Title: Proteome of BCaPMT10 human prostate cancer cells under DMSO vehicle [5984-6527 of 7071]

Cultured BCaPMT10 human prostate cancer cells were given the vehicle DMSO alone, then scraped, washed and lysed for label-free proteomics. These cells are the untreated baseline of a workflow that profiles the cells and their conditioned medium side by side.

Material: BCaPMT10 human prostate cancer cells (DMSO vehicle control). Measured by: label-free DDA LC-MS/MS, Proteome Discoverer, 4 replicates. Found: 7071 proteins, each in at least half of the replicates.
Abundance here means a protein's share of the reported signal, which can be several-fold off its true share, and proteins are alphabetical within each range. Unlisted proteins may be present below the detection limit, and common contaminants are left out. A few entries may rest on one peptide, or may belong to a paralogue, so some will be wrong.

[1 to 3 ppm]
gene	protein
ABRAXAS2	BRISC complex subunit Abraxas 2
ABTB3	Ankyrin repeat- and BTB/POZ domain-containing protein 3
ACAA2	3-ketoacyl-CoA thiolase, mitochondrial
ADGB	Androglobin
ADGRB1	Adhesion G protein-coupled receptor B1
AFTPH	Aftiphilin
AGO3	Protein argonaute-3
ALDH5A1	Succinate-semialdehyde dehydrogenase, mitochondrial
ALG12	Dol-P-Man:Man(7)GlcNAc(2)-PP-Dol alpha-1,6-mannosyltransferase
ANXA6	Annexin A6
ARHGEF2	Rho guanine nucleotide exchange factor 2
ARK2N	Protein ARK2N
ART4	Ecto-ADP-ribosyltransferase 4
ATAD5	ATPase family AAA domain-containing protein 5
ATG2B	Autophagy-related protein 2 homolog B
ATOX1	Copper transport protein ATOX1
ATP4A	Potassium-transporting ATPase alpha chain 1
ATR	Serine/threonine-protein kinase ATR
BLTP1	Bridge-like lipid transfer protein family member 1
BRD7	Bromodomain-containing protein 7
C19orf25	UPF0449 protein C19orf25
C6orf89	Bombesin receptor-activated protein C6orf89
CA5B	Carbonic anhydrase 5B, mitochondrial
CAB39L	Calcium-binding protein 39-like
CAMK2B	Calcium/calmodulin-dependent protein kinase type II subunit beta
CAPN11	Calpain-11
CASP12	Inactive caspase-12
CASP4	Caspase-4
CATSPERG	Cation channel sperm-associated auxiliary subunit gamma
CBLL1	E3 ubiquitin-protein ligase Hakai
CCDC150	Coiled-coil domain-containing protein 150
CCDC88A	Girdin
CD93	Complement component C1q receptor
CDC45	Cell division control protein 45 homolog
CDC6	Cell division control protein 6 homolog
CDH22	Cadherin-22
CDHR3	Cadherin-related family member 3
CDR2L	Cerebellar degeneration-related protein 2-like
CGGBP1	CGG triplet repeat-binding protein 1
CHAC2	Glutathione-specific gamma-glutamylcyclotransferase 2
CHD8	Chromodomain-helicase-DNA-binding protein 8
CHMP4C	Charged multivesicular body protein 4c
CILP2	Cartilage intermediate layer protein 2
CLCN7	H(+)/Cl(-) exchange transporter 7
CLGN	Calmegin
CMTR1	Cap-specific mRNA (nucleoside-2'-O-)-methyltransferase 1
COL2A1	Collagen alpha-1(II) chain
CUL3	Cullin-3
CUSTOS	Protein CUSTOS
CYP2U1	Cytochrome P450 2U1
DAP	Death-associated protein 1
DCAF12	DDB1- and CUL4-associated factor 12
DDAH2	Putative hydrolase DDAH2
DDI2	Protein DDI1 homolog 2
DMKN	Dermokine
DNAJB14	DnaJ homolog subfamily B member 14
DNAJB4	DnaJ homolog subfamily B member 4
DNAJB9	DnaJ homolog subfamily B member 9
DYNC1I1	Cytoplasmic dynein 1 intermediate chain 1
EFCAB12	EF-hand calcium-binding domain-containing protein 12
EGFLAM	Pikachurin
ELAPOR2	Endosome/lysosome-associated apoptosis and autophagy regulator family member 2
EMB	Embigin
EML2	Echinoderm microtubule-associated protein-like 2
EMSY	BRCA2-interacting transcriptional repressor EMSY
EPB41L3	Band 4.1-like protein 3
ERBB3	Receptor tyrosine-protein kinase erbB-3
EXTL1	Exostosin-like 1
FAM193A	Protein FAM193A
FIBP	Acidic fibroblast growth factor intracellular-binding protein
FMN1	Formin-1
FNTA	Protein farnesyltransferase/geranylgeranyltransferase type-1 subunit alpha
FNTB	Protein farnesyltransferase subunit beta
FRMD6	FERM domain-containing protein 6
FRMPD3	FERM and PDZ domain-containing protein 3
FSTL3	Follistatin-related protein 3
FURIN	Furin
FZD7	Frizzled-7
GALNT14	Polypeptide N-acetylgalactosaminyltransferase 14
GATB	Glutamyl-tRNA(Gln) amidotransferase subunit B, mitochondrial
GLCE	D-glucuronyl C5-epimerase
GLRA2	Glycine receptor subunit alpha-2
GOLGA8DP	Putative golgin subfamily A member 8D
GPR108	Protein GPR108
GSE1	Genetic suppressor element 1
GVINP1	Interferon-induced very large GTPase 1
HDC	Histidine decarboxylase
HEATR4	HEAT repeat-containing protein 4
HELZ2	3'-5' exoribonuclease HELZ2
HMCN1	Hemicentin-1
HPS5	BLOC-2 complex member HPS5
HYDIN	Hydrocephalus-inducing protein homolog
IDI1	Isopentenyl-diphosphate Delta-isomerase 1
IFI35	Interferon-induced 35 kDa protein
IFT88	Intraflagellar transport protein 88 homolog
IKBKG	NF-kappa-B essential modulator
INHBA	Inhibin beta A chain
INTS12	Integrator complex subunit 12
IPO8	Importin-8
IRF3	Interferon regulatory factor 3
KCNH1	Voltage-gated delayed rectifier potassium channel KCNH1
KCTD11	BTB/POZ domain-containing protein KCTD11
KIF13A	Kinesin-like protein KIF13A
KLK6	Kallikrein-6
KMT2E	Inactive histone-lysine N-methyltransferase 2E
LACTB	Serine beta-lactamase-like protein LACTB, mitochondrial
LDAH	Lipid droplet-associated hydrolase
LINC00242	Putative uncharacterized protein encoded by LINC00242
LRCH2	Leucine-rich repeat and calponin homology domain-containing protein 2
LRRC57	Leucine-rich repeat-containing protein 57
LRRCC1	Leucine-rich repeat and coiled-coil domain-containing protein 1
LSM1	U6 snRNA-associated Sm-like protein LSm1
LY96	Lymphocyte antigen 96
MAN2A2	Alpha-mannosidase 2x
MAP3K19	Mitogen-activated protein kinase kinase kinase 19
MED10	Mediator of RNA polymerase II transcription subunit 10
METTL2A	tRNA N(3)-cytidine methyltransferase METTL2A
METTL8	tRNA N(3)-cytidine methyltransferase METTL8, mitochondrial
MIOS	GATOR2 complex protein MIOS
MMRN1	Multimerin-1
MON1B	Vacuolar fusion protein MON1 homolog B
MORC1	MORC family CW-type zinc finger protein 1
MPG	DNA-3-methyladenine glycosylase
MROH2B	Maestro heat-like repeat-containing protein family member 2B
MTOR	Serine/threonine-protein kinase mTOR
MX2	Interferon-induced GTP-binding protein Mx2
MYL2	Myosin regulatory light chain 2, ventricular/cardiac muscle isoform
NEDD1	Protein NEDD1
NFYB	Nuclear transcription factor Y subunit beta
NKTR	NK-tumor recognition protein
NLRP3	NACHT, LRR and PYD domains-containing protein 3
NOD1	Nucleotide-binding oligomerization domain-containing protein 1
NSUN5P2	Putative methyltransferase NSUN5C
NUDT16	U8 snoRNA-decapping enzyme
NUDT8	Mitochondrial coenzyme A diphosphatase NUDT8
NYAP1	Neuronal tyrosine-phosphorylated phosphoinositide-3-kinase adapter 1
NYX	Nyctalopin
OR1M1	Olfactory receptor 1M1
OTOP3	Proton channel OTOP3
PABPC1L	Polyadenylate-binding protein 1-like
PACSIN1	Protein kinase C and casein kinase substrate in neurons protein 1
PARP12	Protein mono-ADP-ribosyltransferase PARP12
PDCD2L	Programmed cell death protein 2-like
PDE2A	cGMP-dependent 3',5'-cyclic phosphodiesterase
PHF3	PHD finger protein 3
PHKG2	Phosphorylase b kinase gamma catalytic chain, liver/testis isoform
PIGM	GPI alpha-1,4-mannosyltransferase I, catalytic subunit
PIK3CD	Phosphatidylinositol 4,5-bisphosphate 3-kinase catalytic subunit delta isoform
PIN1	Peptidyl-prolyl cis-trans isomerase NIMA-interacting 1
PINX1	PIN2/TERF1-interacting telomerase inhibitor 1
PITHD1	PITH domain-containing protein 1
PLEKHA6	Pleckstrin homology domain-containing family A member 6
PLEKHF2	Pleckstrin homology domain-containing family F member 2
PNRC1	Proline-rich nuclear receptor coactivator 1
PPARGC1A	Peroxisome proliferator-activated receptor gamma coactivator 1-alpha
PPP4R1	Serine/threonine-protein phosphatase 4 regulatory subunit 1
PRMT6	Protein arginine N-methyltransferase 6
PRR11	Proline-rich protein 11
PSMG1	Proteasome assembly chaperone 1
PTCHD3	Patched domain-containing protein 3
PTCRA	Pre T-cell antigen receptor alpha
PTPN13	Tyrosine-protein phosphatase non-receptor type 13
PTPN23	Tyrosine-protein phosphatase non-receptor type 23
PXDC1	PX domain-containing protein 1
RAB31	Ras-related protein Rab-31
RAB43	Ras-related protein Rab-43
RABGEF1	Rab5 GDP/GTP exchange factor
RAD9B	Cell cycle checkpoint control protein RAD9B
REPS1	RalBP1-associated Eps domain-containing protein 1
RIT1	GTP-binding protein Rit1
RNASEH2B	Ribonuclease H2 subunit B
RPAP3	RNA polymerase II-associated protein 3
RTKN	Rhotekin
RUFY1	RUN and FYVE domain-containing protein 1
SALL4	Sal-like protein 4
SAMD3	Sterile alpha motif domain-containing protein 3
SCP2D1	SCP2 sterol-binding domain-containing protein 1
SDHAF2	Succinate dehydrogenase assembly factor 2, mitochondrial
SELENOS	Selenoprotein S
SEPTIN6	Septin-6
SESTD1	SEC14 domain and spectrin repeat-containing protein 1
SFMBT1	Scm-like with four MBT domains protein 1
SH2D4A	SH2 domain-containing protein 4A
SHC1	SHC-transforming protein 1
SIAE	Sialate O-acetylesterase
SLC27A6	Long-chain fatty acid transport protein 6
SLC35C1	GDP-fucose transporter 1
SLC35E1	Solute carrier family 35 member E1
SLC38A9	Neutral amino acid transporter 9
SLC41A3	Solute carrier family 41 member 3
SLC7A9	b(0,+)-type amino acid transporter 1
SLCO4C1	Solute carrier organic anion transporter family member 4C1
SLFN13	Schlafen family member 13
SMG1	Serine/threonine-protein kinase SMG1
SNCA	Alpha-synuclein
SNX17	Sorting nexin-17
SPDEF	SAM pointed domain-containing Ets transcription factor
SPRYD7	SPRY domain-containing protein 7
STRIP2	Striatin-interacting protein 2
STXBP4	Syntaxin-binding protein 4
SWT1	Transcriptional protein SWT1
TAX1BP3	Tax1-binding protein 3
TBC1D10B	TBC1 domain family member 10B
TBC1D19	TBC1 domain family member 19
TCAF2	TRPM8 channel-associated factor 2
TCHP	Trichoplein keratin filament-binding protein
TENM1	Teneurin-1
THBS3	Thrombospondin-3
TIMELESS	Protein timeless homolog
TK2	Thymidine kinase 2, mitochondrial
TLCD3A	TLC domain-containing protein 3A
TMA7	Translation machinery-associated protein 7
TMEM121	Transmembrane protein 121
TMEM131L	Transmembrane protein 131-like
TMPRSS11B	Transmembrane protease serine 11B
TRAF5	TNF receptor-associated factor 5
TWSG1	Twisted gastrulation protein homolog 1
UBE2R2	Ubiquitin-conjugating enzyme E2 R2
UBXN6	UBX domain-containing protein 6
VAV2	Guanine nucleotide exchange factor VAV2
VPS13A	Intermembrane lipid transfer protein VPS13A
VPS13D	Intermembrane lipid transfer protein VPS13D
VPS33B	Vacuolar protein sorting-associated protein 33B
WDR4	tRNA (guanine-N(7)-)-methyltransferase non-catalytic subunit WDR4
ZBED2	Zinc finger BED domain-containing protein 2
ZBTB11	Zinc finger and BTB domain-containing protein 11
ZNF22	Zinc finger protein 22
ZNF24	Zinc finger protein 24
ZNF250	Zinc finger protein 250
ZNF30	Zinc finger protein 30
ZNF416	Zinc finger protein 416
ZNF567	Zinc finger protein 567
ZNF653	Zinc finger protein 653
ZNF778	Zinc finger protein 778
ZNF791	Zinc finger protein 791
ZNG1E	Zinc-regulated GTPase metalloprotein activator 1E
ZSCAN2	Zinc finger and SCAN domain-containing protein 2

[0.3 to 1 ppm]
symbol	protein name
ABCA12	Glucosylceramide transporter ABCA12
ACOT11	Acyl-coenzyme A thioesterase 11
ACYP1	Acylphosphatase-1
ADGRE2	Adhesion G protein-coupled receptor E2
ADGRL2	Adhesion G protein-coupled receptor L2
AGO4	Protein argonaute-4
AKAP17A	A-kinase anchor protein 17A
ALG9	Alpha-1,2-mannosyltransferase ALG9
ALK	ALK tyrosine kinase receptor
ANKRD17	Ankyrin repeat domain-containing protein 17
APOA5	Apolipoprotein A-V
APOBEC3G	DNA dC->dU-editing enzyme APOBEC-3G
AREG	Amphiregulin
ARG2	Arginase-2, mitochondrial
ARHGAP17	Rho GTPase-activating protein 17
ARHGAP5	Rho GTPase-activating protein 5
ARID2	AT-rich interactive domain-containing protein 2
ARMC1	Armadillo repeat-containing protein 1
ARPIN	Arpin
ARSA	Arylsulfatase A
ASAP1	Arf-GAP with SH3 domain, ANK repeat and PH domain-containing protein 1
ATF1	Cyclic AMP-dependent transcription factor ATF-1
ATP10D	Phospholipid-transporting ATPase VD
ATP6V1D	V-type proton ATPase subunit D
ATP6V1G1	V-type proton ATPase subunit G 1
ATP8A2	Phospholipid-transporting ATPase IB
ATP8B1	Phospholipid-transporting ATPase IC
ATXN7L3B	Ataxin-7-like protein 3B
AURKA	Aurora kinase A
B3GNT2	N-acetyllactosaminide beta-1,3-N-acetylglucosaminyltransferase 2
BCL7C	B-cell CLL/lymphoma 7 protein family member C
BLOC1S6	Biogenesis of lysosome-related organelles complex 1 subunit 6
BNIP3L	BCL2/adenovirus E1B 19 kDa protein-interacting protein 3-like
BORCS7	BLOC-1-related complex subunit 7
BTBD9	BTB/POZ domain-containing protein 9
BTC	Probetacellulin
BUD23	18S rRNA (guanine-N(7))-methyltransferase
C12orf60	Uncharacterized protein C12orf60
C2orf78	Uncharacterized protein C2orf78
C6orf132	Uncharacterized protein C6orf132
CA8	Carbonic anhydrase-related protein
CACNA1E	Voltage-dependent R-type calcium channel subunit alpha-1E
CAPN15	Calpain-15
CARNS1	Carnosine synthase 1
CBLIF	Cobalamin binding intrinsic factor
CBR4	3-oxoacyl-[acyl-carrier-protein] reductase
CCDC126	Coiled-coil domain-containing protein 126
CCDC65	Dynein regulatory complex subunit 2
CCDC88C	Protein Daple
CD3G	T-cell surface glycoprotein CD3 gamma chain
CDC14B	Dual specificity protein phosphatase CDC14B
CDC42SE1	CDC42 small effector protein 1
CEP44	Centrosomal protein of 44 kDa
CEP55	Centrosomal protein of 55 kDa
CFAP100	Cilia- and flagella-associated protein 100
CFAP206	Cilia- and flagella-associated protein 206
CIZ1	Cip1-interacting zinc finger protein
CMTM4	CKLF-like MARVEL transmembrane domain-containing protein 4
CNK3/IPCEF1	CNK3/IPCEF1 fusion protein
CNKSR1	Connector enhancer of kinase suppressor of ras 1
CNOT11	CCR4-NOT transcription complex subunit 11
CNOT4	CCR4-NOT transcription complex subunit 4
COL22A1	Collagen alpha-1(XXII) chain
COL25A1	Collagen alpha-1(XXV) chain
COMMD6	COMM domain-containing protein 6
COMMD9	COMM domain-containing protein 9
COQ7	NADPH-dependent 3-demethoxyubiquinone 3-hydroxylase, mitochondrial
CPNE5	Copine-5
CPZ	Carboxypeptidase Z
CROT	Peroxisomal carnitine O-octanoyltransferase
CSNK1G3	Casein kinase I isoform gamma-3
CTTNBP2NL	CTTNBP2 N-terminal-like protein
CXADR	Coxsackievirus and adenovirus receptor
CYBRD1	Plasma membrane ascorbate-dependent reductase CYBRD1
DAPK1	Death-associated protein kinase 1
DDX55	ATP-dependent RNA helicase DDX55
DDX60	Probable ATP-dependent RNA helicase DDX60
DEF6	Differentially expressed in FDCP 6 homolog
DESI1	Desumoylating isopeptidase 1
DGAT1	Diacylglycerol O-acyltransferase 1
DGKA	Diacylglycerol kinase alpha
DHX32	Putative pre-mRNA-splicing factor ATP-dependent RNA helicase DHX32
DICER1	Endoribonuclease Dicer
DNAH17	Dynein axonemal heavy chain 17
DNAI3	Dynein axonemal intermediate chain 3
DNAJB3	DnaJ homolog subfamily B member 3
DOLK	Dolichol kinase
DPCD	Protein DPCD
DTX3L	E3 ubiquitin-protein ligase DTX3L
DUS2	tRNA-dihydrouridine(20) synthase [NAD(P)+]-like
DUSP13A	Dual specificity protein phosphatase 13A
DVL3	Segment polarity protein dishevelled homolog DVL-3
DYM	Dymeclin
EDAR	Tumor necrosis factor receptor superfamily member EDAR
EFNA4	Ephrin-A4
EHBP1L1	EH domain-binding protein 1-like protein 1
EIF4E2	Eukaryotic translation initiation factor 4E type 2
EML6	Echinoderm microtubule-associated protein-like 6
ENOX1	Ecto-NOX disulfide-thiol exchanger 1
EPHX4	Epoxide hydrolase 4
ERC2	ERC protein 2
EXOC1L	Exocyst complex component 1-like
EXOC4	Exocyst complex component 4
EXOC6	Exocyst complex component 6
FAM83B	Protein FAM83B
FAM83D	Protein FAM83D
FAM90A23	Protein FAM90A23
FASTKD3	FAST kinase domain-containing protein 3, mitochondrial
FGR	Tyrosine-protein kinase Fgr
FHOD1	FH1/FH2 domain-containing protein 1
FLT4	Vascular endothelial growth factor receptor 3
FOXRED1	FAD-dependent oxidoreductase domain-containing protein 1
FPGS	Folylpolyglutamate synthase, mitochondrial
FTL	Ferritin light chain
GABRG1	Gamma-aminobutyric acid receptor subunit gamma-1
GFRAL	GDNF family receptor alpha-like
GPAT3	Glycerol-3-phosphate acyltransferase 3
GPN1	GPN-loop GTPase 1
GRID2	Glutamate receptor ionotropic, delta-2
GRIN2D	Glutamate receptor ionotropic, NMDA 2D
GRIP1	Glutamate receptor-interacting protein 1
GUCY1A2	Guanylate cyclase soluble subunit alpha-2
GUCY2C	Guanylyl cyclase C
GUCY2F	Retinal guanylyl cyclase 2
GYG1	Glycogenin-1
H2BC19P	Putative histone H2B type 2-D
H6PD	GDH/6PGL endoplasmic bifunctional protein
HDAC6	Protein deacetylase HDAC6
HECTD1	E3 ubiquitin-protein ligase HECTD1
HIF1A	Hypoxia-inducible factor 1-alpha
HIP1	Huntingtin-interacting protein 1
HLA-E	HLA class I histocompatibility antigen, alpha chain E
HLA-H	Putative HLA class I histocompatibility antigen, alpha chain H
HMGN5	High mobility group nucleosome-binding domain-containing protein 5
HMMR	Hyaluronan mediated motility receptor
HOOK2	Protein Hook homolog 2
HTRA4	Serine protease HTRA4
IFT25	Intraflagellar transport protein 25 homolog
IFT27	Intraflagellar transport protein 27 homolog
IGDCC4	Immunoglobulin superfamily DCC subclass member 4
IGFBP2	Insulin-like growth factor-binding protein 2
ILDR2	Immunoglobulin-like domain-containing receptor 2
INCENP	Inner centromere protein
ING2	Inhibitor of growth protein 2
KCMF1	E3 ubiquitin-protein ligase KCMF1
KHNYN	Protein KHNYN
KIAA1328	Protein hinderin
KIAA2013	Uncharacterized protein KIAA2013
KIF19	Kinesin-like protein KIF19
KIF5C	Kinesin heavy chain isoform 5C
KLF3	Krueppel-like factor 3
KRBA1	Protein KRBA1
L1TD1	LINE-1 type transposase domain-containing protein 1
LAMTOR4	Ragulator complex protein LAMTOR4
LCMT2	tRNA wybutosine-synthesizing protein 4
LDHAL6A	L-lactate dehydrogenase A-like 6A
LIFR	Leukemia inhibitory factor receptor
LIN7B	Protein lin-7 homolog B
LMBRD2	G-protein coupled receptor-associated protein LMBRD2
MACIR	Macrophage immunometabolism regulator
MAPK4	Mitogen-activated protein kinase 4
MAPK6	Mitogen-activated protein kinase 6
MATK	Megakaryocyte-associated tyrosine-protein kinase
MCRIP2	MAPK regulated corepressor interacting protein 2
MED17	Mediator of RNA polymerase II transcription subunit 17
MED30	Mediator of RNA polymerase II transcription subunit 30
MED4	Mediator of RNA polymerase II transcription subunit 4
MFAP2	Microfibrillar-associated protein 2
MIEN1	Migration and invasion enhancer 1
MRC1	Macrophage mannose receptor 1
MRPL51	Large ribosomal subunit protein mL51
MTMR1	Phosphatidylinositol-3-phosphate phosphatase MTMR1
MTMR14	Phosphatidylinositol-3,5-bisphosphate 3-phosphatase MTMR14
MTRES1	Mitochondrial transcription rescue factor 1
MVK	Mevalonate kinase
MYLK4	Myosin light chain kinase family member 4
NAF1	H/ACA ribonucleoprotein complex non-core subunit NAF1
NCAM1	Neural cell adhesion molecule 1
NDUFAF8	NADH dehydrogenase [ubiquinone] 1 alpha subcomplex assembly factor 8
NFATC2IP	NFATC2-interacting protein
NHSL3	NHS-like protein 3
NOPCHAP1	NOP protein chaperone 1
NPHP1	Nephrocystin-1
NUDT19	Acyl-coenzyme A diphosphatase NUDT19
NUDT4	Diphosphoinositol polyphosphate phosphohydrolase 2
OGFOD3	2-oxoglutarate and iron-dependent oxygenase domain-containing protein 3
OR5AU1	Olfactory receptor 5AU1
OR5D14	Olfactory receptor 5D14
OR7C1	Olfactory receptor 7C1
OSBPL10	Oxysterol-binding protein-related protein 10
OTOF	Otoferlin
OTULIN	Ubiquitin thioesterase otulin
PABPC3	Polyadenylate-binding protein 3
PAK4	Serine/threonine-protein kinase PAK 4
PARVB	Beta-parvin
PATL2	Protein PAT1 homolog 2
PCARE	Photoreceptor cilium actin regulator
PHC3	Polyhomeotic-like protein 3
PHOSPHO1	Phosphoethanolamine/phosphocholine phosphatase
PIP4P1	Type 1 phosphatidylinositol 4,5-bisphosphate 4-phosphatase
PLAGL2	Zinc finger protein PLAGL2
PLSCR3	Phospholipid scramblase 3
PNPLA6	Patatin-like phospholipase domain-containing protein 6
POP4	Ribonuclease P protein subunit p29
POSTN	Periostin
PPP3CB	Serine/threonine-protein phosphatase 2B catalytic subunit beta isoform
PRC1	Protein regulator of cytokinesis 1
PRIM1	DNA primase small subunit
PRKACG	cAMP-dependent protein kinase catalytic subunit gamma
PRMT3	Protein arginine N-methyltransferase 3
PRRC2B	Protein PRRC2B
PTHLH	Parathyroid hormone-related protein
PTPRD	Receptor-type tyrosine-protein phosphatase delta
PWWP3B	PWWP domain-containing DNA repair factor 3B
Q6ZS92	Putative uncharacterized protein FLJ45721
RAB29	Ras-related protein Rab-7L1
RABL6	Rab-like protein 6
RALGAPB	Ral GTPase-activating protein subunit beta
RBMXL2	RNA-binding motif protein, X-linked-like-2
REEP3	Receptor expression-enhancing protein 3
RFX8	DNA-binding protein RFX8
RIC8B	Chaperone Ric-8B
RLN2	Prorelaxin H2
RNASEH2C	Ribonuclease H2 subunit C
RNF31	E3 ubiquitin-protein ligase RNF31
RNF40	E3 ubiquitin-protein ligase BRE1B
RPS6KA5	Ribosomal protein S6 kinase alpha-5
RRAGA	Ras-related GTP-binding protein A
RSRC1	Serine/Arginine-related protein 53
RWDD4	RWD domain-containing protein 4
SCAF8	SR-related and CTD-associated factor 8
SCARA3	Scavenger receptor class A member 3
SECISBP2L	Selenocysteine insertion sequence-binding protein 2-like
SECTM1	Secreted and transmembrane protein 1
SEPTIN5	Septin-5
SERPINB11	Serpin B11
SERPINB8	Serpin B8
SFSWAP	Splicing factor, suppressor of white-apricot homolog
SGO2	Shugoshin 2
SIRT1	NAD-dependent protein deacetylase sirtuin-1
SIRT5	NAD-dependent protein deacylase sirtuin-5, mitochondrial
SKIC3	Superkiller complex protein 3
SLC30A6	Zinc transporter 6
SLC35B1	Solute carrier family 35 member B1
SLC9A6	Sodium/hydrogen exchanger 6
SLF2	SMC5-SMC6 complex localization factor protein 2
SMAD4	Mothers against decapentaplegic homolog 4
SORBS3	Vinexin
SPART	Spartin
SPATS1	Spermatogenesis-associated serine-rich protein 1
SPC24	Kinetochore protein Spc24
SPEF2	Sperm flagellar protein 2
SPIN1	Spindlin-1
ST3GAL4	CMP-N-acetylneuraminate-beta-galactosamide-alpha-2,3-sialyltransferase 4
STAT2	Signal transducer and activator of transcription 2
STK3	Serine/threonine-protein kinase 3
TAF10	Transcription initiation factor TFIID subunit 10
TAF6	Transcription initiation factor TFIID subunit 6
TANC1	Protein TANC1
TBK1	Serine/threonine-protein kinase TBK1
TEK	Angiopoietin-1 receptor
TENM3	Teneurin-3
TEX30	Testis-expressed protein 30
THRA	Thyroid hormone receptor alpha
TIGD4	Tigger transposable element-derived protein 4
TIPIN	TIMELESS-interacting protein
TJAP1	Tight junction-associated protein 1
TMEM179B	Transmembrane protein 179B
TMEM184A	Transmembrane protein 184A
TNFRSF11B	Tumor necrosis factor receptor superfamily member 11B
TNFRSF1A	Tumor necrosis factor receptor superfamily member 1A
TNKS2	Poly [ADP-ribose] polymerase tankyrase-2
TPRG1L	Tumor protein p63-regulated gene 1-like protein
TRBV17	Probable non-functional T cell receptor beta variable 17
TRIM27	Zinc finger protein RFP
TRIP6	Thyroid receptor-interacting protein 6
TRMT11	tRNA (guanine(10)-N(2))-methyltransferase TRMT11
TRMT13	tRNA:m(4)X modification enzyme TRM13 homolog
TXNDC11	Thioredoxin domain-containing protein 11
TXNDC9	Thioredoxin domain-containing protein 9
UBE2D1	Ubiquitin-conjugating enzyme E2 D1
UBE2D4	Ubiquitin-conjugating enzyme E2 D4
UBE2S	Ubiquitin-conjugating enzyme E2 S
UBE3D	E3 ubiquitin-protein ligase E3D
UBFD1	Ubiquitin domain-containing protein UBFD1
UGCG	Ceramide glucosyltransferase
USP28	Ubiquitin carboxyl-terminal hydrolase 28
USP53	Ubiquitin carboxyl-terminal hydrolase 53
UTS2	Urotensin-2
UTY	Histone demethylase UTY
VIT	Vitrin
VPS37B	Vacuolar protein sorting-associated protein 37B
VPS72	Vacuolar protein sorting-associated protein 72 homolog
VWA5B2	von Willebrand factor A domain-containing protein 5B2
WASF2	Actin-binding protein WASF2
WWP2	NEDD4-like E3 ubiquitin-protein ligase WWP2
ZCCHC4	rRNA N(6)-adenosine-methyltransferase ZCCHC4
ZCRB1	Zinc finger CCHC-type and RNA-binding motif-containing protein 1
ZFHX4	Zinc finger homeobox protein 4
ZNF114	Zinc finger protein 114
ZNF213	Zinc finger protein 213
ZNF362	Zinc finger protein 362
ZNF516	Zinc finger protein 516
ZNF592	Zinc finger protein 592
ZNF679	Zinc finger protein 679
ZNF706	Zinc finger protein 706
ZNG1B	Zinc-regulated GTPase metalloprotein activator 1B